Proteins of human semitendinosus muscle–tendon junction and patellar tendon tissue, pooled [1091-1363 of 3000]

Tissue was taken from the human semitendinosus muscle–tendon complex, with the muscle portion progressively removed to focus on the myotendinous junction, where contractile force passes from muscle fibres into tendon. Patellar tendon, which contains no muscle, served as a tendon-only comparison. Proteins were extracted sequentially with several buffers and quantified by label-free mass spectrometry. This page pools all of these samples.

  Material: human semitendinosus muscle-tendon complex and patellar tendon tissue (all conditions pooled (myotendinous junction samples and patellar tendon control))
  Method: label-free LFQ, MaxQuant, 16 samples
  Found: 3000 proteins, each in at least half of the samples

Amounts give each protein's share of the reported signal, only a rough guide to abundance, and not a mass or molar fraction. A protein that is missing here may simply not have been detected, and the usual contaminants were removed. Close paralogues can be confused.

  HDGF Hepatoma-derived growth factor | 33 ppm
  SH3BGRL Adapter SH3BGRL | 33 ppm
  PSMC2 26S proteasome regulatory subunit 7 | 33 ppm
  TRIP10 Cdc42-interacting protein 4 | 33 ppm
  EIF3C Eukaryotic translation initiation factor 3 subunit C | 33 ppm
  STXBP3 Syntaxin-binding protein 3 | 33 ppm
  HNRNPUL2 Heterogeneous nuclear ribonucleoprotein U-like protein 2 | 33 ppm
  DHX9 ATP-dependent RNA helicase A | 33 ppm
  USP14 Ubiquitin carboxyl-terminal hydrolase 14 | 33 ppm
  LETM1 Mitochondrial proton/calcium exchanger protein | 33 ppm
  RCN3 Reticulocalbin-3 | 32 ppm, found in 15 of 16
  SLIRP SRA stem-loop-interacting RNA-binding protein, mitochondrial | 32 ppm
  RAB5B Ras-related protein Rab-5B | 32 ppm
  EHD1 EH domain-containing protein 1 | 32 ppm
  NUMA1 Nuclear mitotic apparatus protein 1 | 32 ppm
  RPS15A Small ribosomal subunit protein uS8 | 32 ppm
  MYH7B | 32 ppm, found in 14 of 16
  ALDH1L1 Cytosolic 10-formyltetrahydrofolate dehydrogenase | 32 ppm
  FHOD1 FH1/FH2 domain-containing protein 1 | 32 ppm, found in 13 of 16
  UGDH UDP-glucose 6-dehydrogenase | 32 ppm
  RPSA Small ribosomal subunit protein uS2 | 32 ppm
  PITPNB Phosphatidylinositol transfer protein beta isoform | 32 ppm
  PCBP1 Poly(rC)-binding protein 1 | 32 ppm
  EIF3I Eukaryotic translation initiation factor 3 subunit I | 32 ppm
  PGRMC2 Membrane-associated progesterone receptor component 2 | 32 ppm
  L2HGDH L-2-hydroxyglutarate dehydrogenase, mitochondrial | 32 ppm, found in 14 of 16
  PABPC1 Polyadenylate-binding protein 1 | 31 ppm
  NDUFB3 NADH dehydrogenase [ubiquinone] 1 beta subcomplex subunit 3 | 31 ppm, found in 15 of 16
  SEPTIN9 Septin-9 | 31 ppm
  SYNPO Synaptopodin | 31 ppm, found in 15 of 16
  TRAP1 Heat shock protein 75 kDa, mitochondrial | 31 ppm
  GGT5 Glutathione hydrolase 5 proenzyme | 31 ppm
  SYNE2 Nesprin-2 | 31 ppm, found in 12 of 16
  UCHL3 Ubiquitin carboxyl-terminal hydrolase isozyme L3 | 31 ppm, found in 15 of 16
  FXR1 RNA-binding protein FXR1 | 31 ppm
  EHD4 EH domain-containing protein 4 | 31 ppm
  MFAP5 Microfibrillar-associated protein 5 | 31 ppm
  IDH3G Isocitrate dehydrogenase [NAD] subunit gamma, mitochondrial | 31 ppm, found in 15 of 16
  TMEM11 Transmembrane protein 11, mitochondrial | 31 ppm
  KCTD12 BTB/POZ domain-containing protein KCTD12 | 31 ppm
  QDPR Dihydropteridine reductase | 31 ppm
  MECR Enoyl-[acyl-carrier-protein] reductase, mitochondrial | 31 ppm
  DNAJC11 DnaJ homolog subfamily C member 11 | 31 ppm
  USO1 General vesicular transport factor p115 | 31 ppm
  STOML2 Stomatin-like protein 2, mitochondrial | 31 ppm
  NPTN Neuroplastin | 30 ppm
  SYPL1 Synaptophysin-like protein 1 | 30 ppm
  TUBB2A Tubulin beta-2A chain | 30 ppm
  C1S Complement C1s subcomponent | 30 ppm
  GPX4 Phospholipid hydroperoxide glutathione peroxidase GPX4 | 30 ppm
  COPS2 COP9 signalosome complex subunit 2 | 30 ppm
  CACNA1S Voltage-dependent L-type calcium channel subunit alpha-1S | 30 ppm, found in 15 of 16
  COPS4 COP9 signalosome complex subunit 4 | 30 ppm
  CMYA5 Cardiomyopathy-associated protein 5 | 30 ppm, found in 14 of 16
  SLC25A1 Tricarboxylate transport protein, mitochondrial | 30 ppm
  HBS1L HBS1-like protein | 30 ppm
  DYNC1I2 Cytoplasmic dynein 1 intermediate chain 2 | 30 ppm
  TMED4 Transmembrane emp24 domain-containing protein 4 | 30 ppm
  GET3 ATPase GET3 | 30 ppm
  EIF4G1 Eukaryotic translation initiation factor 4 gamma 1 | 29 ppm
  CSE1L Exportin-2 | 29 ppm
  P4HA1 Prolyl 4-hydroxylase subunit alpha-1 | 29 ppm
  EIF3B Eukaryotic translation initiation factor 3 subunit B | 29 ppm
  NDUFV2 NADH dehydrogenase [ubiquinone] flavoprotein 2, mitochondrial | 29 ppm
  ARPC4 Actin-related protein 2/3 complex subunit 4 | 29 ppm
  NRP1 Neuropilin-1 | 29 ppm
  BCAM Basal cell adhesion molecule | 29 ppm
  HINT3 Adenosine 5'-monophosphoramidase HINT3 | 29 ppm, found in 15 of 16
  STRAP Serine-threonine kinase receptor-associated protein | 29 ppm
  CAPZA1 F-actin-capping protein subunit alpha-1 | 29 ppm, found in 15 of 16
  GNG11 Guanine nucleotide-binding protein G(I)/G(S)/G(O) subunit gamma-11 | 29 ppm
  SYCP1 Synaptonemal complex protein 1 | 29 ppm, found in 11 of 16
  PLXDC2 Plexin domain-containing protein 2 | 29 ppm
  CIRBP Cold-inducible RNA-binding protein | 29 ppm
  GSPT1/GSPT2 Eukaryotic peptide chain release factor GTP-binding subunit ERF3A | 29 ppm
  COX6A1 Cytochrome c oxidase subunit 6A1, mitochondrial | 29 ppm
  MIF Macrophage migration inhibitory factor | 29 ppm
  MAMDC2 MAM domain-containing protein 2 | 29 ppm, found in 15 of 16
  CD109 CD109 antigen | 29 ppm
  MIX23 Protein MIX23 | 29 ppm, found in 15 of 16
  SYNPO2L Synaptopodin 2-like protein | 29 ppm, found in 14 of 16
  RPL11 Large ribosomal subunit protein uL5 | 29 ppm
  DDX19A/DDX19B ATP-dependent RNA helicase DDX19A | 29 ppm
  HNRNPH3 Heterogeneous nuclear ribonucleoprotein H3 | 29 ppm
  ACTR2 Actin-related protein 2 | 28 ppm
  ARCN1 Coatomer subunit delta | 28 ppm
  MRPL13 Large ribosomal subunit protein uL13m | 28 ppm, found in 11 of 16
  CLTB Clathrin light chain B | 28 ppm
  MPZ Myelin protein P0 | 28 ppm, found in 14 of 16
  PSMD10 26S proteasome non-ATPase regulatory subunit 10 | 28 ppm
  COPE Coatomer subunit epsilon | 28 ppm
  PCBD2 Pterin-4-alpha-carbinolamine dehydratase 2 | 28 ppm, found in 13 of 16
  PSMC4 26S proteasome regulatory subunit 6B | 28 ppm
  NAMPT Nicotinamide phosphoribosyltransferase | 28 ppm
  TPP1 Tripeptidyl-peptidase 1 | 28 ppm
  ATAD1 Outer mitochondrial transmembrane helix translocase | 28 ppm
  RAB6A Ras-related protein Rab-6A | 28 ppm
  PSMC6 26S proteasome regulatory subunit 10B | 28 ppm
  NDRG1 Protein NDRG1 | 28 ppm
  SEL1L Protein sel-1 homolog 1 | 28 ppm
  HNRNPA0 Heterogeneous nuclear ribonucleoprotein A0 | 28 ppm
  AP2A2 AP-2 complex subunit alpha-2 | 28 ppm
  ATL2 Atlastin-2 | 28 ppm
  PDAP1 28 kDa heat- and acid-stable phosphoprotein | 27 ppm
  NDUFAF4 NADH dehydrogenase [ubiquinone] 1 alpha subcomplex assembly factor 4 | 27 ppm
  TXNL1 Thioredoxin-like protein 1 | 27 ppm
  SCO1 Protein SCO1 homolog, mitochondrial | 27 ppm
  TBC1D17 TBC1 domain family member 17 | 27 ppm, found in 14 of 16
  LRRC47 Leucine-rich repeat-containing protein 47 | 27 ppm
  CCDC47 PAT complex subunit CCDC47 | 27 ppm
  AGRN Agrin | 27 ppm, found in 11 of 16
  EDF1 Endothelial differentiation-related factor 1 | 27 ppm
  PDP1 [Pyruvate dehydrogenase [acetyl-transferring]]-phosphatase 1, mitochondrial | 27 ppm
  OPTN Optineurin | 27 ppm
  SSB Lupus La protein | 27 ppm
  TMEM205 Transmembrane protein 205 | 27 ppm
  CPXM2 Inactive carboxypeptidase-like protein X2 | 27 ppm
  CD81 CD81 antigen | 27 ppm, found in 12 of 16
  ROCK1 Rho-associated protein kinase 1 | 27 ppm
  KHDRBS1 KH domain-containing, RNA-binding, signal transduction-associated protein 1 | 27 ppm
  SPAG9 C-Jun-amino-terminal kinase-interacting protein 4 | 26 ppm
  PCCA Propionyl-CoA carboxylase alpha chain, mitochondrial | 26 ppm
  STT3B Dolichyl-diphosphooligosaccharide--protein glycosyltransferase subunit STT3B | 26 ppm
  MME Neprilysin | 26 ppm
  GRB2 Growth factor receptor-bound protein 2 | 26 ppm
  CLIC1 Chloride intracellular channel protein 1 | 26 ppm
  RPL24 Large ribosomal subunit protein eL24 | 26 ppm
  ME2 NAD-dependent malic enzyme, mitochondrial | 26 ppm, found in 15 of 16
  PSIP1 PC4 and SFRS1-interacting protein | 26 ppm
  UCHL1 Ubiquitin carboxyl-terminal hydrolase isozyme L1 | 26 ppm
  FTL Ferritin light chain | 26 ppm
  SCP2 Sterol carrier protein 2 | 26 ppm
  HYOU1 Hypoxia up-regulated protein 1 | 25 ppm
  AKR1C2 Aldo-keto reductase family 1 member C2 | 25 ppm
  LIMS1 LIM and senescent cell antigen-like-containing domain protein 1 | 25 ppm
  ARHGAP1 Rho GTPase-activating protein 1 | 25 ppm
  HDGFL3 Hepatoma-derived growth factor-related protein 3 | 25 ppm, found in 15 of 16
  AFM Afamin | 25 ppm
  TACO1 Translational activator of cytochrome c oxidase 1 | 25 ppm
  SRSF1 Serine/arginine-rich splicing factor 1 | 25 ppm
  KPNA3 Importin subunit alpha-4 | 25 ppm
  ILF2 Interleukin enhancer-binding factor 2 | 25 ppm
  FITM1 Fat storage-inducing transmembrane protein 1 | 25 ppm, found in 12 of 16
  PURA Transcriptional activator protein Pur-alpha | 25 ppm
  FAM180B Protein FAM180B | 25 ppm, found in 15 of 16
  EIF1/EIF1B Eukaryotic translation initiation factor 1 | 25 ppm
  CUL5 Cullin-5 | 25 ppm
  MFN2 Mitofusin-2 | 25 ppm
  RPS21 Small ribosomal subunit protein eS21 | 25 ppm
  C8A Complement component C8 alpha chain | 25 ppm, found in 14 of 16
  RPL13A Large ribosomal subunit protein uL13 | 25 ppm
  PSMB5 Proteasome subunit beta type-5 | 25 ppm
  DNPEP Aspartyl aminopeptidase | 25 ppm
  HEBP1 Heme-binding protein 1 | 25 ppm
  HDLBP Vigilin | 25 ppm
  GPX3 Glutathione peroxidase 3 | 25 ppm
  ECPAS Proteasome adapter and scaffold protein ECM29 | 25 ppm
  PABPC4 Polyadenylate-binding protein 4 | 25 ppm
  SLC44A1 Choline transporter-like protein 1 | 25 ppm, found in 15 of 16
  PAFAH1B2 Platelet-activating factor acetylhydrolase IB subunit alpha2 | 25 ppm
  TMOD3 Tropomodulin-3 | 24 ppm
  AIMP1 Aminoacyl tRNA synthase complex-interacting multifunctional protein 1 | 24 ppm
  CNP 2',3'-cyclic-nucleotide 3'-phosphodiesterase | 24 ppm
  GNPDA1 Glucosamine-6-phosphate deaminase 1 | 24 ppm
  EIF4A1 Eukaryotic initiation factor 4A-I | 24 ppm
  TXLNB Beta-taxilin | 24 ppm, found in 13 of 16
  PSMC5 26S proteasome regulatory subunit 8 | 24 ppm
  MAP2K1 Dual specificity mitogen-activated protein kinase kinase 1 | 24 ppm
  CD36 Platelet glycoprotein 4 | 24 ppm
  RPL29 Large ribosomal subunit protein eL29 | 24 ppm
  BCAT2 Branched-chain-amino-acid aminotransferase, mitochondrial | 24 ppm
  STEAP4 Metalloreductase STEAP4 | 24 ppm, found in 11 of 16
  MRC2 C-type mannose receptor 2 | 24 ppm
  CAND2 Cullin-associated NEDD8-dissociated protein 2 | 24 ppm, found in 14 of 16
  HSD17B4 Peroxisomal multifunctional enzyme type 2 | 24 ppm
  SKP1 S-phase kinase-associated protein 1 | 24 ppm
  OTUB1 Ubiquitin thioesterase OTUB1 | 24 ppm
  THBS3 Thrombospondin-3 | 24 ppm
  COPA Coatomer subunit alpha | 24 ppm
  NSF Vesicle-fusing ATPase | 24 ppm
  MRPL12 Large ribosomal subunit protein bL12m | 23 ppm
  G3BP2 Ras GTPase-activating protein-binding protein 2 | 23 ppm
  SLC1A4 Neutral amino acid transporter A | 23 ppm
  USP5 Ubiquitin carboxyl-terminal hydrolase 5 | 23 ppm
  PALLD Palladin | 23 ppm
  PPA1 Inorganic pyrophosphatase | 23 ppm
  CZIB CXXC motif containing zinc binding protein | 23 ppm
  SH3BGRL3 SH3 domain-binding glutamic acid-rich-like protein 3 | 23 ppm
  DYNLRB1 Dynein light chain roadblock-type 1 | 23 ppm
  SDHC Succinate dehydrogenase cytochrome b560 subunit, mitochondrial | 23 ppm, found in 13 of 16
  ACOT13 Acyl-coenzyme A thioesterase 13 | 23 ppm
  EIF3E Eukaryotic translation initiation factor 3 subunit E | 23 ppm
  QARS1 Glutamine--tRNA ligase | 23 ppm
  COQ3 Ubiquinone biosynthesis O-methyltransferase, mitochondrial | 23 ppm, found in 15 of 16
  PLGRKT Plasminogen receptor (KT) | 23 ppm
  KIF5B Kinesin-1 heavy chain | 23 ppm
  SRPX2 Sushi repeat-containing protein SRPX2 | 23 ppm
  ANK3 Ankyrin-3 | 23 ppm
  AGT Angiotensinogen | 23 ppm, found in 14 of 16
  ALYREF THO complex subunit 4 | 23 ppm
  OMD Osteomodulin | 22 ppm, found in 13 of 16
  ENPP1 Ectonucleotide pyrophosphatase/phosphodiesterase family member 1 | 22 ppm
  RARS1 Arginine--tRNA ligase, cytoplasmic | 22 ppm
  CADM3 Cell adhesion molecule 3 | 22 ppm, found in 11 of 16
  HBG1 Hemoglobin subunit gamma-1 | 22 ppm
  MGLL Monoglyceride lipase | 22 ppm
  ITGAV Integrin alpha-V | 22 ppm
  DNM2 Dynamin-2 | 22 ppm
  AKR7A2 Aflatoxin B1 aldehyde reductase member 2 | 22 ppm
  STAC3 SH3 and cysteine-rich domain-containing protein 3 | 22 ppm, found in 12 of 16
  FAM114A1 Protein NOXP20 | 22 ppm
  CTNND1 Catenin delta-1 | 22 ppm
  GNA13 Guanine nucleotide-binding protein subunit alpha-13 | 22 ppm
  MAP1A Microtubule-associated protein 1A | 22 ppm
  SEC31A Protein transport protein Sec31A | 22 ppm
  SEC11A Signal peptidase complex catalytic subunit SEC11A | 22 ppm
  LAMA4 Laminin subunit alpha-4 | 22 ppm
  HMOX2 Heme oxygenase 2 | 22 ppm
  C8B Complement component C8 beta chain | 22 ppm, found in 15 of 16
  PRXL2A Peroxiredoxin-like 2A | 22 ppm
  BDH1 D-beta-hydroxybutyrate dehydrogenase, mitochondrial | 22 ppm, found in 14 of 16
  RPL31 Large ribosomal subunit protein eL31 | 22 ppm
  ERLEC1 Endoplasmic reticulum lectin 1 | 22 ppm
  IGFBP5 Insulin-like growth factor-binding protein 5 | 22 ppm
  DBT Lipoamide acyltransferase component of branched-chain alpha-keto acid dehydrogenase complex, mitochondrial | 22 ppm
  KHSRP Far upstream element-binding protein 2 | 22 ppm
  SNRNP200 U5 small nuclear ribonucleoprotein 200 kDa helicase | 22 ppm, found in 15 of 16
  TPP2 Tripeptidyl-peptidase 2 | 21 ppm
  VWF von Willebrand factor | 21 ppm
  RPL32 Large ribosomal subunit protein eL32 | 21 ppm
  EIF3M Eukaryotic translation initiation factor 3 subunit M | 21 ppm
  PDXK Pyridoxal kinase | 21 ppm
  NUDC Nuclear migration protein nudC | 21 ppm
  ILVBL 2-hydroxyacyl-CoA lyase 2 | 21 ppm
  PSMB2 Proteasome subunit beta type-2 | 21 ppm
  RAB5C Ras-related protein Rab-5C | 21 ppm, found in 14 of 16
  CHP1 Calcineurin B homologous protein 1 | 21 ppm
  PFN2 Profilin-2 | 21 ppm
  CISD2 CDGSH iron-sulfur domain-containing protein 2 | 21 ppm
  LIN7C Protein lin-7 homolog C | 21 ppm
  RPS25 Small ribosomal subunit protein eS25 | 21 ppm
  CES2 Cocaine esterase | 21 ppm, found in 15 of 16
  SLC25A5 ADP/ATP translocase 2 | 21 ppm
  FUS RNA-binding protein FUS | 21 ppm
  NARS1 Asparagine--tRNA ligase, cytoplasmic | 21 ppm
  HSPB3 Heat shock protein beta-3 | 21 ppm, found in 12 of 16
  C5 Complement C5 | 21 ppm
  PRKAA2 5'-AMP-activated protein kinase catalytic subunit alpha-2 | 21 ppm
  MANF Mesencephalic astrocyte-derived neurotrophic factor | 21 ppm
  PSMB7 Proteasome subunit beta type-7 | 21 ppm
  PPP3CB Serine/threonine-protein phosphatase 2B catalytic subunit beta isoform | 21 ppm
  CTNNB1 Catenin beta-1 | 20 ppm
  NCLN BOS complex subunit NCLN | 20 ppm
  MCEE Methylmalonyl-CoA epimerase, mitochondrial | 20 ppm
  CRKL Crk-like protein | 20 ppm
  ERAP1 Endoplasmic reticulum aminopeptidase 1 | 20 ppm
  TMOD1 Tropomodulin-1 | 20 ppm
  HLA-B HLA class I histocompatibility antigen, B alpha chain | 20 ppm
  RPL34 Large ribosomal subunit protein eL34 | 20 ppm
  CAPZB F-actin-capping protein subunit beta | 20 ppm
  SYNJ2BP Synaptojanin-2-binding protein | 20 ppm
  SRI Sorcin | 20 ppm, found in 15 of 16
  COQ10A Coenzyme Q-binding protein COQ10 homolog A, mitochondrial | 20 ppm, found in 12 of 16
  CST3 Cystatin-C | 20 ppm
  UBE2I SUMO-conjugating enzyme UBC9 | 20 ppm
  ACY1 Aminoacylase-1 | 20 ppm, found in 15 of 16
  PRKAB2 5'-AMP-activated protein kinase subunit beta-2 | 20 ppm
  SSC5D Soluble scavenger receptor cysteine-rich domain-containing protein SSC5D | 20 ppm
  UQCR10 Cytochrome b-c1 complex subunit 9 | 20 ppm, found in 11 of 16
  PDIA5 Protein disulfide-isomerase A5 | 20 ppm
  TM9SF3 Transmembrane 9 superfamily member 3 | 20 ppm
  HSPB8 Heat shock protein beta-8 | 20 ppm, found in 15 of 16
  ALAD Delta-aminolevulinic acid dehydratase | 20 ppm